# SM 40:4

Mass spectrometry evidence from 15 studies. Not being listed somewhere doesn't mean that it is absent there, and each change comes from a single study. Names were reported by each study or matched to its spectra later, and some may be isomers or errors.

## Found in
  blood plasma (Homo sapiens)  6 studies
  blood serum (Homo sapiens)  3 studies
  sciatic nerve (Mus musculus)  2 studies
  pancreatic cyst fluid (Homo sapiens)  1 study
  skeletal muscle (Homo sapiens)  1 study
  muscle (Homo sapiens)  1 study
  dorsal root ganglion (Mus musculus)  1 study
  blood plasma (Mus musculus)  1 study
  macrophages (Mus musculus)  1 study
  blood plasma (Rattus norvegicus)  1 study
  supraspinatus muscle (Rattus norvegicus)  1 study

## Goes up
  high-fat diet vs control diet, at 16 weeks [blood plasma of male C57BL/6 mice]: 2.4x (n=10)
  high-fat diet vs control diet, at 24 weeks [blood plasma of male C57BL/6 mice]: 2x (n=8)

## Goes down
  diet reversal to 10% fat vs continued high-fat diet, at 24 weeks [blood plasma of male C57BL/6 mice]: 1.8x (n=8)